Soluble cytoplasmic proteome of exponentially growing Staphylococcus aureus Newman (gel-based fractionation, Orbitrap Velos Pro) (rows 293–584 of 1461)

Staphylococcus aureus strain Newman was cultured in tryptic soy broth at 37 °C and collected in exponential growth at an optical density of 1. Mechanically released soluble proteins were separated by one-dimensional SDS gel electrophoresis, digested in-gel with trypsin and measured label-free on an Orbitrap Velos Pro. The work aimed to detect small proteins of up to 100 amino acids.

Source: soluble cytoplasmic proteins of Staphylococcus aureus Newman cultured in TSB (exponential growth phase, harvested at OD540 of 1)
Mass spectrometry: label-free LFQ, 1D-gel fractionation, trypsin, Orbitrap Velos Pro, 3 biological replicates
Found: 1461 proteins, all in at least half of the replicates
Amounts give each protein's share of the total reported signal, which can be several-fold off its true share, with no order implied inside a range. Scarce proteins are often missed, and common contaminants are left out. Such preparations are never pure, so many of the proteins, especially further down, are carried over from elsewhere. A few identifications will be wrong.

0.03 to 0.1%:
id	protein_name
gi|151220213	chromosomal replication initiation protein
gi|151220216	DNA gyrase B subunit
gi|151220217	DNA gyrase A subunit
gi|151220227	replicative DNA helicase
gi|151220229	response regulator protein
gi|151220247	LysR family regulatory protein
gi|151220327	hypothetical protein NWMN_0115
gi|151220344	indole-3-pyruvate decarboxylase
gi|151220558	acetyl-CoA acetyltransferase
gi|151220570	single-strand DNA-binding family protein
gi|151220571	30S ribosomal protein S18
gi|151220581	hypothetical protein NWMN_0369
gi|151220587	hypothetical protein NWMN_0375
gi|151220589	hypothetical protein NWMN_0377
gi|151220634	hypothetical protein NWMN_0422
gi|151220658	thymidylate kinase
gi|151220665	methionyl-tRNA synthetase
gi|151220688	dihydropteroate synthase
gi|151220699	ATP-dependent Clp protease, ATP-binding subunit ClpC
gi|151220715	hypothetical protein NWMN_0503
gi|151220733	hydrolase, haloacid dehalogenase-like protein
gi|151220746	hypothetical protein NWMN_0534
gi|151220769	pyridine nucleotide-disulfide oxidoreductase
gi|151220844	hypothetical protein NWMN_0632
gi|151220863	hypothetical protein NWMN_0651
gi|151220882	N-acetylglucosamine-6-phosphate deacetylase
gi|151220887	DNA-binding response regulator SaeR
gi|151220895	anthranilate/para-aminobenzoate synthase component I
gi|151220912	ribonucleotide-diphosphate reductase subunit alpha
gi|151220913	ribonucleotide-diphosphate reductase subunit beta
gi|151220924	peptidase T
gi|151220929	hypothetical protein NWMN_0717
gi|151220934	preprotein translocase subunit SecA
gi|151220940	HPr kinase/phosphorylase
gi|151220945	hypothetical protein NWMN_0733
gi|151220949	hypothetical protein NWMN_0737
gi|151220994	ABC transporter substrate-binding protein
gi|151221008	lipoyl synthase
gi|151221039	ornithine--oxo-acid transaminase
gi|151221048	signal peptidase IB
gi|151221054	hypothetical protein NWMN_0842
gi|151221065	3-oxoacyl-(acyl carrier protein) synthase III
gi|151221078	tryptophanyl-tRNA synthetase
gi|151221079	transcriptional regulator Spx
gi|151221086	hypothetical protein NWMN_0874
gi|151221097	hypothetical protein NWMN_0885
gi|151221117	hypothetical protein NWMN_0905
gi|151221125	2-succinyl-6-hydroxy-2,4-cyclohexadiene-1- carboxylic acid synthase
gi|151221144	bifunctional 5,10-methylene-tetrahydrofolate dehydrogenase/ 5,10-methylene-tetrahydrofolate cyclohydrolase
gi|151221156	hypothetical protein NWMN_0944
gi|151221159	hypothetical protein NWMN_0947
gi|151221161	phosphocarrier protein HPr
gi|151221186	GTP-binding protein TypA
gi|151221188	hypothetical protein NWMN_0976
gi|151221200	phosphopantetheine adenylyltransferase
gi|151221206	phage cI-like repressor
gi|151221260	SpoU rRNA methylase family protein
gi|151221261	phenylalanyl-tRNA synthetase subunit alpha
gi|151221274	succinate dehydrogenase iron-sulfur subunit
gi|151221298	hypothetical protein NWMN_1086
gi|151221299	hypothetical protein NWMN_1087
gi|151221311	hypothetical protein NWMN_1099
gi|151221314	hypothetical protein NWMN_1102
gi|151221315	isoleucyl-tRNA synthetase
gi|151221321	bifunctional pyrimidine regulatory protein PyrR uracil phosphoribosyltransferase
gi|151221328	orotate phosphoribosyltransferase
gi|151221331	hypothetical protein NWMN_1119
gi|151221333	phosphopantothenoylcysteine decarboxylase
gi|151221339	hypothetical protein NWMN_1127
gi|151221341	hypothetical protein NWMN_1129
gi|151221359	signal recognition particle protein
gi|151221368	succinyl-CoA synthetase subunit alpha
gi|151221381	ribosome recycling factor
gi|151221382	undecaprenyl pyrophosphate synthase
gi|151221390	translation initiation factor IF-2
gi|151221398	transcriptional regulator, GntR family protein
gi|151221399	hypothetical protein NWMN_1187
gi|151221400	peptidase M16 family protein
gi|151221405	competence/damage-inducible protein
gi|151221413	(dimethylallyl)adenosine tRNA methylthiotransferase
gi|151221421	aerobic glycerol-3-phosphate dehydrogenase
gi|151221461	guanosine 5-monophosphate oxidoreductase
gi|151221476	hypothetical protein NWMN_1264
gi|151221499	methicillin resistance expression factor FemB
gi|151221507	oligoendopeptidase F
gi|151221517	aspartate semialdehyde dehydrogenase
gi|151221523	diaminopimelate decarboxylase
gi|151221525	major cold-shock protein CspA
gi|151221534	hypothetical protein NWMN_1322
gi|151221536	hypothetical protein NWMN_1324
gi|151221540	two-component response regulator
gi|151221548	hypothetical protein NWMN_1336
gi|151221551	hypothetical protein NWMN_1339
gi|151221562	hypothetical protein NWMN_1350
gi|151221566	hypothetical protein NWMN_1354
gi|151221568	hypothetical protein NWMN_1356
gi|151221583	hypothetical protein NWMN_1371
gi|151221592	ubiquinone/menaquinone biosynthesis methyltransferase
gi|151221612	DNA-binding response regulator SrrA
gi|151221613	ribosomal large subunit pseudouridine synthase B
gi|151221618	iron uptake regulatory protein
gi|151221622	pyrroline-5-carboxylate reductase
gi|151221630	peptidase M20/M25/M40 family protein
gi|151221633	2-oxoisovalerate dehydrogenase, E2 component
gi|151221636	dihydrolipoamide dehydrogenase
gi|151221638	arginine repressor
gi|151221640	exodeoxyribonuclease VII large subunit
gi|151221641	transcription antitermination protein NusB
gi|151221644	acetyl-CoA carboxylase, biotin carboxyl carrier protein
gi|151221645	elongation factor P
gi|151221646	proline dipeptidase
gi|151221649	biotin/lipoate A/B protein ligase
gi|151221653	glycine cleavage system aminomethyltransferase T
gi|151221661	metallo-beta-lactamase superfamily protein
gi|151221672	endonuclease IV
gi|151221673	ATP-dependent RNA helicase DEAD/DEAH box family protein
gi|151221696	heat shock protein GrpE
gi|151221699	GTP-binding protein LepA
gi|151221706	hypothetical protein NWMN_1494
gi|151221707	hypothetical protein NWMN_1495
gi|151221733	hypothetical protein NWMN_1521
gi|151221735	tRNA-specific 2-thiouridylase MnmA
gi|151221745	histidyl-tRNA synthetase
gi|151221756	Holliday junction DNA helicase RuvA
gi|151221758	
gi|151221770	valyl-tRNA synthetase
gi|151221788	threonyl-tRNA synthetase
gi|151221813	metal-dependent hydrolase
gi|151221823	septation ring formation regulator EzrA
gi|151221824	hypothetical protein NWMN_1612
gi|151221829	D-3-phosphoglycerate dehydrogenase
gi|151221832	1-acyl-sn-glycerol-3-phosphate acyltransferase
gi|151221833	hypothetical protein NWMN_1621
gi|151221841	catabolite control protein A
gi|151221850	glutamyl-aminopeptidase
gi|151221871	6,7-dimethyl-8-ribityllumazine synthase
gi|151221941	Hit-family protein involved in cell-cycle regulation
gi|151221948	hypothetical protein NWMN_1736
gi|151221949	hypothetical protein NWMN_1737
gi|151221955	fumarate hydratase
gi|151221979	ThiJ/PfpI family protein
gi|151222034	DNA-binding response regulator VraR
gi|151222038	methionine aminopeptidase
gi|151222042	UDP-N-acetylmuramyl tripeptide synthetase
gi|151222054	DNA ligase, NAD-dependent
gi|151222062	NAD synthetase
gi|151222070	aldehyde dehydrogenase
gi|151222071	hypothetical protein NWMN_1859
gi|151222073	hypothetical protein NWMN_1861
gi|151222153	hypothetical protein NWMN_1941
gi|151222171	hypothetical protein NWMN_1959
gi|151222187	alanine racemase
gi|151222198	UDP-N-acetylmuramoyl-tripeptide-D-alanyl-D- alanine ligase
gi|151222199	D-alanyl-alanine synthetase A
gi|151222208	hydroxyethylthiazole kinase
gi|151222234	peptide chain release factor 1
gi|151222237	transcription termination factor Rho
gi|151222245	acetyltransferase, GNAT family protein
gi|151222247	hypothetical protein NWMN_2035
gi|151222252	pyrimidine-nucleoside phosphorylase
gi|151222255	hypothetical protein NWMN_2043
gi|151222257	hypothetical protein NWMN_2045
gi|151222272	mannitol-1-phosphate 5-dehydrogenase
gi|151222279	ATP-binding Mrp/Nbp35 family protein
gi|151222300	hypothetical protein NWMN_2088
gi|151222322	alpha-acetolactate decarboxylase
gi|151222323	acetolactate synthase
gi|151222385	molybdopterin biosynthesis protein MoeA
gi|151222387	molybdopterin precursor biosynthesis moaB
gi|151222417	D-isomer specific 2-hydroxyacid dehydrogenase family protein
gi|151222441	oxidoreductase, short chain dehydrogenase/reductase family protein
gi|151222462	hypothetical protein NWMN_2250
gi|151222470	teicoplanin resistance operon transcriptional regulator TcaR
gi|151222484	zinc-containing alcohol dehydrogenase superfamily protein
gi|151222499	small heat shock protein Hsp20
gi|151222554	2-dehydropantoate 2-reductase
gi|151222560	hypothetical protein NWMN_2348
gi|151222587	NAD-dependent epimerase/dehydratase
gi|151222633	NAD(P)H-flavin oxidoreductase
gi|151222680	acetyltransferase, GNAT family protein
gi|151222703	hypothetical protein NWMN_2491
gi|151222756	isochorismatase family protein
gi|151222776	biofilm synthesis ica operon transcriptional regulator
gi|151222797	hypothetical protein NWMN_2585
gi|151222803	hypothetical protein NWMN_2591
gi|151222823	tRNA uridine 5-carboxymethylaminomethyl modification enzyme GidA
gi|151222824	tRNA modification GTPase TrmE
gi|229577671	azoreductase

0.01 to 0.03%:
id	name
gi|151220218	hypothetical protein NWMN_0006
gi|151220397	2-C-methyl-D-erythritol 4-phosphate cytidylyltransferase
gi|151220461	5-nucleotidase, lipoprotein e(P4) family protein
gi|151220526	hypothetical protein NWMN_0314
gi|151220610	type I restriction-modification system, methyltransferase subunit
gi|151220624	tandem lipoprotein
gi|151220637	cystathionine gamma-synthase
gi|151220655	hypothetical protein NWMN_0443
gi|151220674	bifunctional N-acetylglucosamine-1-phosphate uridyltransferase/glucosamine-1-phosphate acetyltransferase
gi|151220729	haloacid dehalogenase-like hydrolase
gi|151220731	deoxynucleoside kinase
gi|151220738	hypothetical protein NWMN_0526
gi|151220739	glycosyl transferase, group 1 family protein
gi|151220813	hypothetical protein NWMN_0601
gi|151220819	teichoic acids export protein ATP-binding subunit
gi|151220823	glycerol-3-phosphate cytidylyltransferase
gi|151220825	ABC transporter ATP-binding protein
gi|151220828	ferrichrome transport ATP-binding protein fhuA
gi|151220840	DNA-binding response regulator
gi|151220853	hypothetical protein NWMN_0641
gi|151220881	fructose specific permease
gi|151220894	para-aminobenzoate synthase component II
gi|151220898	hypothetical protein NWMN_0686
gi|151220935	peptide chain release factor 2
gi|151220960	hypothetical protein NWMN_0748
gi|151220983	OsmC-like protein
gi|151220986	hypothetical protein NWMN_0774
gi|151221021	hypothetical protein NWMN_0809
gi|151221036	cyclophilin type peptidyl-prolyl cis-trans isomerase
gi|151221080	adaptor protein
gi|151221087	hypothetical protein NWMN_0875
gi|151221089	inorganic polyphosphate/ATP-NAD kinase
gi|151221102	peptide chain release factor 3
gi|151221152	phosphoribosylglycinamide formyltransferase
gi|151221191	pyruvate carboxylase
gi|151221199	hypothetical protein NWMN_0987
gi|151221262	phenylalanyl-tRNA synthetase subunit beta
gi|151221267	hypothetical protein NWMN_1055
gi|151221273	succinate dehydrogenase flavoprotein subunit
gi|151221323	aspartate carbamoyltransferase catalytic subunit
gi|151221327	orotidine 5-phosphate decarboxylase
gi|151221338	methionyl-tRNA formyltransferase
gi|151221346	50S ribosomal protein L28
gi|151221351	putative glycerol-3-phosphate acyltransferase PlsX
gi|151221365	ribosomal biogenesis GTPase
gi|151221375	ATP-dependent protease peptidase subunit
gi|151221389	ribosomal protein L7Ae
gi|151221391	ribosome-binding factor A
gi|151221407	phosphodiesterase
gi|151221408	hypothetical protein NWMN_1196
gi|151221410	pyruvate flavodoxin ferredoxin oxidoreductase, alpha subunit
gi|151221418	glycerol uptake operon antiterminator regulatory protein
gi|151221449	hypothetical protein NWMN_1237
gi|151221452	homoserine dehydrogenase
gi|151221467	hypothetical protein NWMN_1255
gi|151221490	hypothetical protein NWMN_1278
gi|151221550	thymidylate synthase
gi|151221555	hypothetical protein NWMN_1343
gi|151221586	hypothetical protein NWMN_1374
gi|151221589	chorismate synthase
gi|151221599	L-asparaginase
gi|151221632	hypothetical protein NWMN_1420
gi|151221637	DNA repair protein RecN
gi|151221652	glycine dehydrogenase subunit 1
gi|151221675	hypothetical protein NWMN_1463
gi|151221690	30S ribosomal protein S21
gi|151221709	hypothetical protein NWMN_1497
gi|151221723	transcription elongation factor GreA
gi|151221731	alanyl-tRNA synthetase
gi|151221747	D-tyrosyl-tRNA(Tyr) deacylase
gi|151221753	queuine tRNA-ribosyltransferase
gi|151221754	S-adenosylmethionine:tRNA ribosyltransferase-isomerase
gi|151221771	DNA-3-methyladenine glycosidase
gi|151221793	dephospho-CoA kinase
gi|151221794	formamidopyrimidine-DNA glycosylase
gi|151221795	DNA polymerase I
gi|151221815	alanine dehydrogenase
gi|151221821	thiamine biosynthesis protein ThiI
gi|151221828	aminotransferase, class V
gi|151221879	mannosyl-glycoprotein endo-beta-N-acetylglucosamidase
gi|151222041	CobB/CobQ-like glutamine amidotransferase
gi|151222079	ABC transporter ATP-binding protein
gi|151222181	S1 RNA-binding domain-containing protein
gi|151222185	sigma factor sigB regulation protein
gi|151222235	thymidine kinase
gi|151222244	DNA-directed RNA polymerase subunit delta
gi|151222246	pantothenate kinase
gi|151222249	hypothetical protein NWMN_2037
gi|151222256	hypothetical protein NWMN_2044
gi|151222397	iron compound ABC transporter iron compound-binding protein
gi|151222408	hypothetical protein NWMN_2196
gi|151222421	hypothetical protein NWMN_2209
gi|151222425	DeoR family regulatory protein
gi|151222449	ribose-5-phosphate isomerase A
gi|151222482	hypothetical protein NWMN_2270
gi|151222498	MarR family regulatory protein
gi|151222523	amino acid ABC transporter ATP-binding protein
gi|151222527	phosphoglyceromutase
gi|151222617	hypothetical protein NWMN_2405
gi|151222624	ABC transporter ATP-binding protein
gi|151222634	D-lactate dehydrogenase
gi|151222692	hydrolase
gi|151222739	hypothetical protein NWMN_2527
gi|151222817	cold shock protein CspB